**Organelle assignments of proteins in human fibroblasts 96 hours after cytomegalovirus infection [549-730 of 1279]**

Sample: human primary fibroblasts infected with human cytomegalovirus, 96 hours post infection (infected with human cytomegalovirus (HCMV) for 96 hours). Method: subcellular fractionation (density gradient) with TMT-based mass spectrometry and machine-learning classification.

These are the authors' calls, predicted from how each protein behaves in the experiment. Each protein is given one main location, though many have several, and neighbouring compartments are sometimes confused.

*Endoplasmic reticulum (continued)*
• TMX3 Protein disulfide-isomerase TMX3
• TOR1A Torsin-1A
• TOR1B Torsin-1B
• TOR2A Torsin-2A
• TOR4A Torsin-4A
• TRAM2 Translocating chain-associated membrane protein 2
• TRPV2 Transient receptor potential cation channel subfamily V member 2; UniProt's location: cell membrane and cytoplasm
• TSG101 Tumor susceptibility gene 101 protein; UniProt's location: cytoplasm and early endosome membrane
• TSPAN6 Tetraspanin-6
• TWSG1 Twisted gastrulation protein homolog 1; UniProt's location: secreted
• TXN Thioredoxin; UniProt's location: nucleus and cytoplasm
• TXNDC12 Thioredoxin domain-containing protein 12
• TXNDC5 Thioredoxin domain-containing protein 5
• UBE2G2 Ubiquitin-conjugating enzyme E2 G2
• UFSP2 Ufm1-specific protease 2
• UGGT1 UDP-glucose:glycoprotein glucosyltransferase 1
• UGGT2 UDP-glucose:glycoprotein glucosyltransferase 2
• USE1 Vesicle transport protein USE1
• VKORC1 Vitamin K epoxide reductase complex subunit 1
• VTI1A Vesicle transport through interaction with t-SNAREs homolog 1A; UniProt's location: cytoplasmic vesicle and Golgi
• WFS1 Wolframin
• ZMPSTE24 CAAX prenyl protease 1 homolog

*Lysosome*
• ACP2 Lysosomal acid phosphatase
• ACP3 Prostatic acid phosphatase
• AGA N(4)-(beta-N-acetylglucosaminyl)-L-asparaginase
• ARL8A ADP-ribosylation factor-like protein 8A
• ARL8B ADP-ribosylation factor-like protein 8B
• ARSA Arylsulfatase A
• ARSB Arylsulfatase B
• ASAH1 Acid ceramidase
• CLN5 Bis(monoacylglycero)phosphate synthase CLN5
• CPQ Carboxypeptidase Q
• CTBS Di-N-acetylchitobiase
• CTSA Lysosomal protective protein
• CTSB Cathepsin B
• CTSC Dipeptidyl peptidase 1
• CTSD Cathepsin D
• CTSL Procathepsin L
• CTSZ Cathepsin Z
• DNASE2 Deoxyribonuclease-2-alpha
• DPP7 Dipeptidyl peptidase 2
• FTH1 Ferritin heavy chain
• FTL Ferritin light chain
• GAA Lysosomal alpha-glucosidase
• GALNS N-acetylgalactosamine-6-sulfatase
• GBA1 Lysosomal acid glucosylceramidase
• GGH Gamma-glutamyl hydrolase
• GLA Alpha-galactosidase A
• GLB1 Beta-galactosidase
• GM2A Ganglioside GM2 activator
• GNS N-acetylglucosamine-6-sulfatase
• GRN Progranulin
• GUSB Beta-glucuronidase
• HEXA Beta-hexosaminidase subunit alpha
• HEXB Beta-hexosaminidase subunit beta
• LGMN Legumain
• MAN2B1 Lysosomal alpha-mannosidase
• MYH10 Myosin-10; UniProt's location: cell projection and lamellipodium
• MYH9 Myosin-9; UniProt's location: cytoplasm and cytoskeleton
• MYL1 Myosin light chain 1/3, skeletal muscle isoform
• MYL12A Myosin regulatory light chain 12A
• MYL6 Myosin light polypeptide 6
• MYO18A Unconventional myosin-XVIIIa; UniProt's location: Golgi and cytoplasm
• NAGA Alpha-N-acetylgalactosaminidase
• NPC2 NPC intracellular cholesterol transporter 2
• PLBD2 Putative phospholipase B-like 2
• PLD3 5'-3' exonuclease PLD3
• PPT1 Palmitoyl-protein thioesterase 1
• PRCP Lysosomal Pro-X carboxypeptidase
• PSAP Prosaposin
• RNASET2 Ribonuclease T2
• RPL12 Large ribosomal subunit protein uL11; UniProt's location: cytoplasm
• SCPEP1 Retinoid-inducible serine carboxypeptidase; UniProt's location: secreted
• SERPINE2 Glia-derived nexin; UniProt's location: secreted and extracellular space
• SGSH N-sulphoglucosamine sulphohydrolase
• SIAE Sialate O-acetylesterase
• TMEM192 Transmembrane protein 192
• TPP1 Tripeptidyl-peptidase 1

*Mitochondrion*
• AARS2 Alanine--tRNA ligase, mitochondrial
• AASS Alpha-aminoadipic semialdehyde synthase, mitochondrial
• ABCB7 Iron-sulfur clusters transporter ABCB7, mitochondrial
• ABHD10 Palmitoyl-protein thioesterase ABHD10, mitochondrial
• ABHD11 sn-1-specific diacylglycerol lipase ABHD11
• ACAA2 3-ketoacyl-CoA thiolase, mitochondrial
• ACAD9 Complex I assembly factor ACAD9, mitochondrial
• ACADM Medium-chain specific acyl-CoA dehydrogenase, mitochondrial
• ACADSB Short/branched chain specific acyl-CoA dehydrogenase, mitochondrial
• ACADVL Very long-chain specific acyl-CoA dehydrogenase, mitochondrial
• ACAT1 Acetyl-CoA acetyltransferase, mitochondrial
• ACO2 Aconitate hydratase, mitochondrial
• ACOT13 Acyl-coenzyme A thioesterase 13
• ACOT9 Acyl-coenzyme A thioesterase 9, mitochondrial
• ACSF2 Medium-chain acyl-CoA ligase ACSF2, mitochondrial
• ACSF3 Malonate--CoA ligase ACSF3, mitochondrial
• AFG3L2 Mitochondrial inner membrane m-AAA protease component AFG3L2
• AGK Acylglycerol kinase, mitochondrial
• AIFM1 Apoptosis-inducing factor 1, mitochondrial
• AK2 Adenylate kinase 2, mitochondrial
• ALDH18A1 Delta-1-pyrroline-5-carboxylate synthase
• ALDH1B1 Aldehyde dehydrogenase X, mitochondrial
• ALDH1L1 Cytosolic 10-formyltetrahydrofolate dehydrogenase; UniProt's location: cytoplasm and cytosol
• ALDH4A1 Delta-1-pyrroline-5-carboxylate dehydrogenase, mitochondrial
• ALDH6A1 Methylmalonate-semialdehyde/malonate-semialdehyde dehydrogenase [acylating], mitochondrial
• ALDH9A1 4-trimethylaminobutyraldehyde dehydrogenase; UniProt's location: cytoplasm and cytosol
• APOOL MICOS complex subunit MIC27
• ARMCX3 Armadillo repeat-containing X-linked protein 3
• ATAD3A ATPase family AAA domain-containing protein 3A
• ATP5F1B ATP synthase F(1) complex subunit beta, mitochondrial
• ATP5F1C ATP synthase F(1) complex subunit gamma, mitochondrial
• ATP5F1D ATP synthase F(1) complex subunit delta, mitochondrial
• ATP5F1E ATP synthase F(1) complex subunit epsilon, mitochondrial
• ATP5IF1 ATPase inhibitor, mitochondrial
• ATP5ME ATP synthase F(0) complex subunit e, mitochondrial
• ATP5MG ATP synthase F(0) complex subunit g, mitochondrial
• ATP5PB ATP synthase peripheral stalk subunit b, mitochondrial
• ATP5PF ATP synthase peripheral stalk subunit F6, mitochondrial
• ATP5PO ATP synthase peripheral stalk subunit OSCP, mitochondrial
• AURKAIP1 Small ribosomal subunit protein mS38
• BAX Apoptosis regulator BAX
• BCKDHA 2-oxoisovalerate dehydrogenase subunit alpha, mitochondrial
• BCKDHB 2-oxoisovalerate dehydrogenase subunit beta, mitochondrial
• BCKDK Branched-chain alpha-ketoacid dehydrogenase kinase
• BPHL Serine hydrolase BPHL
• BRWD1 Bromodomain and WD repeat-containing protein 1; UniProt's location: cytoplasm and nucleus
• C1QBP Complement component 1 Q subcomponent-binding protein, mitochondrial
• C8orf82 UPF0598 protein C8orf82
• CARD19 Caspase recruitment domain-containing protein 19
• CARS2 Probable cysteine--tRNA ligase, mitochondrial
• CCDC127 Coiled-coil domain-containing protein 127
• CCDC51 Mitochondrial potassium channel
• CHCHD3 MICOS complex subunit MIC19
• CHCHD4 Mitochondrial intermembrane space import and assembly protein 40
• CHCHD7 Coiled-coil-helix-coiled-coil-helix domain-containing protein 7
• CISD1 CDGSH iron-sulfur domain-containing protein 1
• CKAP5 Cytoskeleton-associated protein 5; UniProt's location: cytoplasm and cytoskeleton
• CLPB Mitochondrial disaggregase
• CLPP ATP-dependent Clp protease proteolytic subunit, mitochondrial
• CLPX ATP-dependent clpX-like chaperone, mitochondrial
• COA3 Cytochrome c oxidase assembly factor 3 homolog, mitochondrial
• COA5 Cytochrome c oxidase assembly factor 5
• COA7 Cytochrome c oxidase assembly factor 7
• COQ8B Atypical kinase COQ8B, mitochondrial
• COQ9 Ubiquinone biosynthesis protein COQ9, mitochondrial
• CORO7 Coronin-7; UniProt's location: Golgi and cytoplasmic vesicle
• COX15 Heme A synthase COX15
• COX20 Cytochrome c oxidase assembly protein COX20, mitochondrial
• COX4I1 Cytochrome c oxidase subunit 4 isoform 1, mitochondrial
• COX5A Cytochrome c oxidase subunit 5A, mitochondrial
• COX5B Cytochrome c oxidase subunit 5B, mitochondrial
• COX6B1 Cytochrome c oxidase subunit 6B1
• COX6C Cytochrome c oxidase subunit 6C
• COX7A1 Cytochrome c oxidase subunit 7A1, mitochondrial
• COX7A2 Cytochrome c oxidase subunit 7A2, mitochondrial
• CPT2 Carnitine O-palmitoyltransferase 2, mitochondrial
• CRAT Carnitine O-acetyltransferase
• CRYZ Quinone oxidoreductase; UniProt's location: cytoplasm
• CS Citrate synthase, mitochondrial
• DAP3 Small ribosomal subunit protein mS29
• DARS2 Aspartate--tRNA ligase, mitochondrial
• DBT Lipoamide acyltransferase component of branched-chain alpha-keto acid dehydrogenase complex, mitochondrial
• DHODH Dihydroorotate dehydrogenase (quinone), mitochondrial
• DHTKD1 2-oxoadipate dehydrogenase complex component E1
• DHX30 ATP-dependent RNA helicase DHX30
• DIABLO Diablo IAP-binding mitochondrial protein
• DLAT Dihydrolipoyllysine-residue acetyltransferase component of pyruvate dehydrogenase complex, mitochondrial
• DLD Dihydrolipoyl dehydrogenase, mitochondrial
• DNAJA3 DnaJ homolog subfamily A member 3, mitochondrial
• DNAJC11 DnaJ homolog subfamily C member 11
• DNAJC19 Mitochondrial import inner membrane translocase subunit TIM14
• DNAJC30 DnaJ homolog subfamily C member 30, mitochondrial
• DTYMK Thymidylate kinase
• EARS2 Nondiscriminating glutamyl-tRNA synthetase EARS2, mitochondrial
• ECH1 Delta(3,5)-Delta(2,4)-dienoyl-CoA isomerase, mitochondrial
• ECHS1 Enoyl-CoA hydratase, mitochondrial
• ECI1 Enoyl-CoA delta isomerase 1, mitochondrial
• ECSIT Evolutionarily conserved signaling intermediate in Toll pathway, mitochondrial
• ELAC2 Zinc phosphodiesterase ELAC protein 2
• ENDOG Endonuclease G, mitochondrial
• ETFA Electron transfer flavoprotein subunit alpha, mitochondrial
• ETFB Electron transfer flavoprotein subunit beta
• ETFDH Electron transfer flavoprotein-ubiquinone oxidoreductase, mitochondrial
• FAHD1 Oxaloacetate tautomerase FAHD1, mitochondrial